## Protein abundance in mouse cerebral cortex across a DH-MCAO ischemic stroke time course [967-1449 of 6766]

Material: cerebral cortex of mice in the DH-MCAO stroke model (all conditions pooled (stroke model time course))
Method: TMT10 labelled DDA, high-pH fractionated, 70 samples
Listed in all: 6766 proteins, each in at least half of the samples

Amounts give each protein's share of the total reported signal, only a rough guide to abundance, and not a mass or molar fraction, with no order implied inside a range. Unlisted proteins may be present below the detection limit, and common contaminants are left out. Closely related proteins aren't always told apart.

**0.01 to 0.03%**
Aamdc
Ablim2
Acadsb
Acbd6
Acin1
Acot13
Acot2
Acot9/Acot10
Acp1
Actr10
Acy1
Acyp2
Add3
Adsl
Afg3l2
Agap2
Ago2
Ahsa1
Ahsg
Aifm1
Ak3
Akap12
Akr7a2
Alad
Aldh1b1
Ankfy1
Anxa11
Ap2s1
Apeh
Apex1
Api5
Arfgap1
Arhgap1
Arhgap35
Arhgef2
Arhgef7
Armt1
Arsb
Asah1
Asap1
Asl
Asns
Aspa
Atg7
Atp2b4
Atp5if1
Atp6v1g2
Atp8a1
Atxn2
Atxn2l
Bcat1
Blvrb
Bpgm
Braf
Bub3
C1qbp
C4b
Cacybp
Cadm2
Camk2g
Camk4
Camkk1
Camkk2
Capns1
Cbr3
Ccar1
Ccar2
Ccdc6
Cdc42
Cdv3
Celf2
Cend1
Cep170
Cep170b
Ces1c
Chchd3
Chd4
Chmp4b
Cisd1
Clic4
Cluh
Cmpk2
Cnn3
Cntnap1
Cntnap2
Copb1
Cops3
Cops5
Cops6
Cops7a
Coro2b
Cox5a
Cp
Cpne1
Crat
Crip2
Crocc
Cryl1
Cryz
Cryzl1
Cse1l
Csnk2a1
Csnk2a2
Csnk2b
Cst3
Ctnnb1
Cttnbp2
Cul5
Czib
Dazap1
Dcps
Ddx6
Dek
Dgkz
Diras2
Dis3l2
Dlg4
Dnaja1
Dnajc7
Dnajc8
Dnm2
Dnpep
Dpp10
Dpp8
Dst
Dusp3
Dync1i2
Dync1li2
Eci1
Ehd1
Eif1ax
Eif2s2
Eif3c
Eif3d
Eif3e
Eif3h
Eif3i
Eif4g2
Elavl1
Elavl2
Eml1
Eml2
Epdr1
Ephx2
Epm2aip1
Epn1
Epn2
Eri3
Erp44
Ewsr1
F2
Fah
Fahd2a
FAM120A
Fam98b
Fbxl16
Fbxo2
Fermt2
Fhl1
Fkbp2
Flnb
Fn1
Fn3krp
Fnbp1
Fsd1
G3bp2
Gaa
Gabarapl2
Gad2
Git1
Glb1
Gldc
Glg1
Glrx3
Gltp
Gmpr
Gnaq
Gnb2
Gnl1
Gnpda1
Gnpda2
Golga3
Gpm6b
Gps1
Gpt
Gpx1
Gpx4
Gria2
Grk2
Grm2
Gss
Gstm7
Gtf2i
Guk1
Hagh
Hapln4
Hdgfl3
Hdhd2
Hibadh
Hip1r
Hmgcl
Hnmt
Hnrnpab
Hnrnpc
Hnrnpdl
Hnrnpll
Hnrnpul1
Hook3
Hp1bp3
Hras
Hsd17b10
Hsd17b4
Huwe1
Idi1
Igsf8
Ilf3
Impdh2
Inpp4a
Ipo5
Iscu
Isyna1
Kbtbd11
Khdrbs1
Kif3b
Kng1
Ktn1
L1cam
Lancl1
Letm1
Lgals1
Lin7a
Lmnb2
Lrrc47
Luzp1
Lypla2
Manf
Maob
Map1lc3a
Map2k4
Map7d1
Mapk3
Mccc2
Mcts1
Me2
Mical3
Mink1
Mpi
Mpst
Mtco2
Mthfd1l
Myl6
Nadk2
Nae1
Nap1l1
Naxd
Naxe
Ncald
Ndufa2
Ndufa5
Ndufa7
Ndufab1
Ndufb10
Ndufs3
Ndufs5
Ndufs6
Ndufs8
Ndufv2
Necap1
Nedd4l
Nell2
Nfs1
Ngef
Nif3l1
Nit1
Nit2
Nln
Nme2
Nmt1
Nmt2
Nomo1
Nptxr
Nrdc
Nt5c
Nt5c3a
Nudt11/Nudt10
Nudt21
Nudt3
Nutf2
Padi2
Pafah1b2
Pak2
Papss1
Pck2
Pcnp
Pde1a
Pdk3
Pfdn2
Pfdn5
Pgls
Pgm2
Phpt1
Picalm
Pin1
Pip4k2a
Pip4k2c
Plaa
Plcd1
Plcg1
Plcl2
Plxna4
Pmm1
Pmpca
Pmpcb
Pnp
Por
Ppif
Ppm1g
Ppm1h
Ppp1r1b
Ppp1r21
Ppp1r9b
Ppp3cb
Ppp6c
Ppt1
Prkacb
Prmt5
Prpf19
Psmb3
Psmb4
Psmb6
Psmd14
Psmd4
Psmd8
Ptbp2
Ptgds
Ptk2
Ptms
Ptprd
Puf60
Pvalb
Q91V76 – Ester hydrolase C11orf54 homolog
Rab18
Rab35
Rab3gap2
Rab5a
Ranbp3
Rap1b
Rapgef2
Rasal1
Rbbp7
Rbbp9
Rbm14
Rbmxl1
Rcc2
Rnf214
Rpl10a
Rpl11
Rpl12
Rpl13a
Rpl21
Rpl23
Rpl24
Rpl26
Rpl27
Rpl32
Rpl8
Rpn1
Rps13
Rps15
Rps15a
Rps16
Rps17
Rps18
Rps25
Rps7
Rps8
Rps9
Ruvbl1
Ruvbl2
Sarnp
Sart3
Sbds
Scai
Scg2
Scp2
Scrn3
Septin2
Septin8
Serpina3n
Set
Setd7
Sf1
Sf3a1
Sfn
Sfxn3
Sfxn5
Sgta
Sgtb
Sh3bgrl
Sh3gl1
Shroom2
Sik3
Sirpa
Sirt2
Slc17a7
Slc25a11
Slc25a22
Slc8a1
Slc8a2
Smap1
Smarcc2
Snap47
Snrnp70
Snrpd2
Snx12
Snx2
Snx27
Snx5
Sord
Specc1
Srgap2
Srgap3
Sri
Srm
Srsf4
Stam
Stk24
Strn
Strn4
Stub1
Sv2b
Tagln
Tardbp
Tgm2
Thrap3
Timm10
Timm13
Timm9
Tnc
Tnks1bp1
Tollip
Tom1l2
Tomm34
Tpd52
Tppp3
Trap1
Trim3
Trnt1
Tsc22d1
Tsn
Tsnax
Ttr
Tuba1b
Tuba8
Twf1
Txndc5
U2af2
Uap1l1
Uba6
Ube2k
Ube2l3
Ube2m
Ube2v2
Ubr4
Uqcrq
Vamp2
Vapb
Vdac3
Vps26a
Vps45
Washc2
Wasl
Wdr13
Wdr37
Wdr44
Wdr47
Wdr48
Wdr82
Wipf2
Xpo1
Xpo7
Ykt6
Zfr